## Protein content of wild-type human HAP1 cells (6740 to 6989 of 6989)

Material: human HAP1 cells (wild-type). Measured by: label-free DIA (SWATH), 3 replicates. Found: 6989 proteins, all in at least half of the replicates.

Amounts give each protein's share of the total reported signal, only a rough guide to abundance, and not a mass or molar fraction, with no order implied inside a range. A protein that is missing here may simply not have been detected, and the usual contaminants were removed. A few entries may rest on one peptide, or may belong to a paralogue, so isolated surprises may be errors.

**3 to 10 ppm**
Gene name	Protein name
ABHD6	Monoacylglycerol lipase ABHD6
AGFG2	Arf-GAP domain and FG repeat-containing protein 2
AMACR	Alpha-methylacyl-CoA racemase
ANGEL1	Protein angel homolog 1
AP5Z1	AP-5 complex subunit zeta-1
APOL2	Apolipoprotein L2
BASP1	Brain acid soluble protein 1
BST1	ADP-ribosyl cyclase/cyclic ADP-ribose hydrolase 2
C15orf61	Uncharacterized protein C15orf61
C2CD2	C2 domain-containing protein 2
C7orf25	UPF0415 protein C7orf25
CALCOCO2	Calcium-binding and coiled-coil domain-containing protein 2
CASP9	Caspase-9
CCDC14	Coiled-coil domain-containing protein 14
CCDC61	Centrosomal protein CCDC61
CD302	CD302 antigen
CGGBP1	CGG triplet repeat-binding protein 1
CHD6	Chromodomain-helicase-DNA-binding protein 6
CLN8	Protein CLN8
CLYBL	Citramalyl-CoA lyase, mitochondrial
CNEP1R1	Nuclear envelope phosphatase-regulatory subunit 1
CNST	Consortin
CRACR2A	EF-hand calcium-binding domain-containing protein 4B
CRIP2	Cysteine-rich protein 2
DCAF10	DDB1- and CUL4-associated factor 10
DENND2B	DENN domain-containing protein 2B
DGAT1	Diacylglycerol O-acyltransferase 1
EPHA3	Ephrin type-A receptor 3
ERFE	Erythroferrone
ESAM	Endothelial cell-selective adhesion molecule
FAM234B	Protein FAM234B
FCHSD2	F-BAR and double SH3 domains protein 2
FGD4	FYVE, RhoGEF and PH domain-containing protein 4
FIZ1	Flt3-interacting zinc finger protein 1
GLI3	Transcriptional activator GLI3
GNB5	Guanine nucleotide-binding protein subunit beta-5
HACE1	E3 ubiquitin-protein ligase HACE1
HMGN1	Non-histone chromosomal protein HMG-14
HNRNPA1L2	Heterogeneous nuclear ribonucleoprotein A1-like 2
HOXD13	Homeobox protein Hox-D13
HSD11B2	11-beta-hydroxysteroid dehydrogenase type 2
INSIG2	Insulin-induced gene 2 protein
ITGA3	Integrin alpha-3
JMJD7	Bifunctional peptidase and (3S)-lysyl hydroxylase JMJD7
KCTD18	BTB/POZ domain-containing protein KCTD18
KDM8	Bifunctional peptidase and arginyl-hydroxylase JMJD5
KLHL5	Kelch-like protein 5
KRI1	Protein KRI1 homolog
LONRF2	LON peptidase N-terminal domain and RING finger protein 2
LRCH4	Leucine-rich repeat and calponin homology domain-containing protein 4
LRRC8B	Volume-regulated anion channel subunit LRRC8B
MELTF	Melanotransferrin
MGAT5	Alpha-1,6-mannosylglycoprotein 6-beta-N-acetylglucosaminyltransferase A
MKRN1	E3 ubiquitin-protein ligase makorin-1
MPC1	Mitochondrial pyruvate carrier 1
MPP7	MAGUK p55 subfamily member 7
NDUFS6	NADH dehydrogenase [ubiquinone] iron-sulfur protein 6, mitochondrial
NGEF	Ephexin-1
NHSL3	NHS-like protein 3
NUDT6	Nucleoside diphosphate-linked moiety X motif 6
ODC1	Ornithine decarboxylase
PABPC4L	Polyadenylate-binding protein 4-like
PACS2	Phosphofurin acidic cluster sorting protein 2
PATJ	InaD-like protein
PCDH1	Protocadherin-1
PDE5A	cGMP-specific 3',5'-cyclic phosphodiesterase
PELI2	E3 ubiquitin-protein ligase pellino homolog 2
PEX16	Peroxisomal membrane protein PEX16
PHC1	Polyhomeotic-like protein 1
PHLPP1	PH domain leucine-rich repeat-containing protein phosphatase 1
PIF1	ATP-dependent DNA helicase PIF1
PLEKHG3	Pleckstrin homology domain-containing family G member 3
PLEKHH3	Pleckstrin homology domain-containing family H member 3
PLEKHO2	Pleckstrin homology domain-containing family O member 2
PLTP	Phospholipid transfer protein
RAPGEF2	Rap guanine nucleotide exchange factor 2
RASSF7	Ras association domain-containing protein 7
RELB	Transcription factor RelB
RNASEL	2-5A-dependent ribonuclease
RNF115	E3 ubiquitin-protein ligase RNF115
RNF170	E3 ubiquitin-protein ligase RNF170
ROR2	Tyrosine-protein kinase transmembrane receptor ROR2
RPAIN	RPA-interacting protein
RRAGB	Ras-related GTP-binding protein B
RUFY2	RUN and FYVE domain-containing protein 2
SEC61G	Protein transport protein Sec61 subunit gamma
SERPINB8	Serpin B8
SIRPA	Tyrosine-protein phosphatase non-receptor type substrate 1
SLC19A2	Thiamine transporter 1
SLC29A2	Equilibrative nucleoside transporter 2
SOBP	Sine oculis-binding protein homolog
STARD4	StAR-related lipid transfer protein 4
SUMF1	Formylglycine-generating enzyme
TEAD4	Transcriptional enhancer factor TEF-3
TGOLN2	Trans-Golgi network integral membrane protein 2
THEMIS	Protein THEMIS
TINF2	TERF1-interacting nuclear factor 2
TMEM59	Transmembrane protein 59
TMEM68	DGAT1/2-independent enzyme synthesizing storage lipids
TMEM87B	Transmembrane protein 87B
TPGS1	Tubulin polyglutamylase complex subunit 1
TPST1	Protein-tyrosine sulfotransferase 1
TRAPPC6A	Trafficking protein particle complex subunit 6A
USP25	Ubiquitin carboxyl-terminal hydrolase 25
USP30	Ubiquitin carboxyl-terminal hydrolase 30
UXS1	UDP-glucuronic acid decarboxylase 1
WDR53	WD repeat-containing protein 53
YAE1	Protein YAE1 homolog
ZDBF2	DBF4-type zinc finger-containing protein 2
ZNF185	Zinc finger protein 185
ZNF324	Zinc finger protein 324A
ZNF460	Zinc finger protein 460
ZNF608	Zinc finger protein 608
ZNF639	Zinc finger protein 639
ZNF691	Zinc finger protein 691
ZNF740	Zinc finger protein 740

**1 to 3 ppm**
Gene	Protein
ABAT	4-aminobutyrate aminotransferase, mitochondrial
ARMC7	Armadillo repeat-containing protein 7
ARSA	Arylsulfatase A
ASIC1	Acid-sensing ion channel 1
ASL	Argininosuccinate lyase
ATF2	Cyclic AMP-dependent transcription factor ATF-2
ATG4A	Cysteine protease ATG4A
ATP1B2	Sodium/potassium-transporting ATPase subunit beta-2
BORCS7	BLOC-1-related complex subunit 7
C14orf119	Uncharacterized protein C14orf119
C2CD2L	Phospholipid transfer protein C2CD2L
C8orf33	UPF0488 protein C8orf33
CASC3	Protein CASC3
CCDC82	Coiled-coil domain-containing protein 82
CDKL5	Cyclin-dependent kinase-like 5
CDS1	Phosphatidate cytidylyltransferase 1
CHST7	Carbohydrate sulfotransferase 7
CIC	Protein capicua homolog
CROT	Peroxisomal carnitine O-octanoyltransferase
CTTNBP2	Cortactin-binding protein 2
CYBA	Cytochrome b-245 light chain
DCUN1D3	DCN1-like protein 3
DOT1L	Histone-lysine N-methyltransferase, H3 lysine-79 specific
DPP4	Dipeptidyl peptidase 4
DTX3L	E3 ubiquitin-protein ligase DTX3L
ECHDC3	Enoyl-CoA hydratase domain-containing protein 3, mitochondrial
EFR3B	Protein EFR3 homolog B
EGFR	Epidermal growth factor receptor
ENO3	Beta-enolase
F2RL1	Proteinase-activated receptor 2
F8	Coagulation factor VIII
FAM200C	Protein FAM200C
FAM219A	Protein FAM219A
FAS	Tumor necrosis factor receptor superfamily member 6
FBXO44	F-box only protein 44
GDPGP1	GDP-D-glucose phosphorylase 1
GFOD2	Glucose-fructose oxidoreductase domain-containing protein 2
GTSF1	Gametocyte-specific factor 1
HERPUD1	Homocysteine-responsive endoplasmic reticulum-resident ubiquitin-like domain member 1 protein
HMX3	Homeobox protein HMX3
HS6ST1	Heparan-sulfate 6-O-sulfotransferase 1
IFT140	Intraflagellar transport protein 140 homolog
IFT57	Intraflagellar transport protein 57 homolog
ITGA9	Integrin alpha-9
ITPRIP	Inositol 1,4,5-trisphosphate receptor-interacting protein
JAG1	Protein jagged-1
KIAA1549	UPF0606 protein KIAA1549
KIF3C	Kinesin-like protein KIF3C
KLHL41	Kelch-like protein 41
LAYN	Layilin
LOX	Protein-lysine 6-oxidase
LRIF1	Ligand-dependent nuclear receptor-interacting factor 1
LSM11	U7 snRNA-associated Sm-like protein LSm11
LYRM7	Complex III assembly factor LYRM7
LYSMD2	LysM and putative peptidoglycan-binding domain-containing protein 2
MAP3K15	Mitogen-activated protein kinase kinase kinase 15
MARCHF7	E3 ubiquitin-protein ligase MARCHF7
MED11	Mediator of RNA polymerase II transcription subunit 11
MED29	Mediator of RNA polymerase II transcription subunit 29
MFSD8	Major facilitator superfamily domain-containing protein 8
MLLT10	Protein AF-10
NAT1	Arylamine N-acetyltransferase 1
NAV3	Neuron navigator 3
NDUFA7	NADH dehydrogenase [ubiquinone] 1 alpha subcomplex subunit 7
NFE2L1	Endoplasmic reticulum membrane sensor NFE2L1
NPRL2	GATOR1 complex protein NPRL2
NSUN3	tRNA (cytosine(34)-C(5))-methyltransferase, mitochondrial
NTAQ1	Protein N-terminal glutamine amidohydrolase
PEA15	Astrocytic phosphoprotein PEA-15
PER1	Period circadian protein homolog 1
PHF1	PHD finger protein 1
PHLDB3	Pleckstrin homology-like domain family B member 3
PIGX	GPI alpha-1,4-mannosyltransferase I, stabilizing subunit
PIK3CG	Phosphatidylinositol 4,5-bisphosphate 3-kinase catalytic subunit gamma isoform
PLCB1	1-phosphatidylinositol 4,5-bisphosphate phosphodiesterase beta-1
PLXNA3	Plexin-A3
PMS2P11	Putative postmeiotic segregation increased 2-like protein 11
POU3F2	POU domain, class 3, transcription factor 2
PPFIA3	Liprin-alpha-3
PPTC7	Protein phosphatase PTC7 homolog
PRAME	Melanoma antigen preferentially expressed in tumors
PSMB9	Proteasome subunit beta type-9
RAB30	Ras-related protein Rab-30
RALGAPA2	Ral GTPase-activating protein subunit alpha-2
RBFA	Putative ribosome-binding factor A, mitochondrial
RFX5	DNA-binding protein RFX5
RIMKLB	Beta-citrylglutamate synthase B
RNASET2	Ribonuclease T2
RPGR	X-linked retinitis pigmentosa GTPase regulator
SARAF	Store-operated calcium entry-associated regulatory factor
SERPINE2	Glia-derived nexin
SETD6	N-lysine methyltransferase SETD6
SH3RF1	E3 ubiquitin-protein ligase SH3RF1
SLC25A40	Mitochondrial glutathione transporter SLC25A40
SLC36A1	Proton-coupled amino acid transporter 1
SLC38A10	Solute carrier family 38 member 10
SLC39A9	Zinc transporter ZIP9
SLC43A1	Large neutral amino acids transporter small subunit 3
SLC67A1	Solute carrier family 67 member A1
SLCO4A1	Solute carrier organic anion transporter family member 4A1
SMPDL3B	Acid sphingomyelinase-like phosphodiesterase 3b
SNRNP35	U11/U12 small nuclear ribonucleoprotein 35 kDa protein
SNX14	Sorting nexin-14
ST7	Suppressor of tumorigenicity 7 protein
STARD5	StAR-related lipid transfer protein 5
STC2	Stanniocalcin-2
STK33	Serine/threonine-protein kinase 33
TAGLN	Transgelin
TCF4	Transcription factor 4
TEC	Tyrosine-protein kinase Tec
TENT2	Poly(A) RNA polymerase GLD2
TMEM120A	Transmembrane protein 120A
TRAF4	TNF receptor-associated factor 4
TROAP	Tastin
UBD	Ubiquitin D
UBXN2A	UBX domain-containing protein 2A
WNT5A	Protein Wnt-5a
YBX2	Y-box-binding protein 2
YIPF1	Protein YIPF1
ZHX3	Zinc fingers and homeoboxes protein 3
ZNF114	Zinc finger protein 114
ZNF131	Zinc finger protein 131
ZNF432	Zinc finger protein 432
ZNF569	Zinc finger protein 569
ZNF630	Zinc finger protein 630

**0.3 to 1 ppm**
Symbol	Description
ATXN7	Ataxin-7
DEPDC1	DEP domain-containing protein 1A
IL17RB	Interleukin-17 receptor B
MFSD6	Major facilitator superfamily domain-containing protein 6
MT1F	Metallothionein-1F
PCGF3	Polycomb group RING finger protein 3
PRICKLE3	Prickle planar cell polarity protein 3
SLC2A13	Proton myo-inositol cotransporter
STN1	CST complex subunit STN1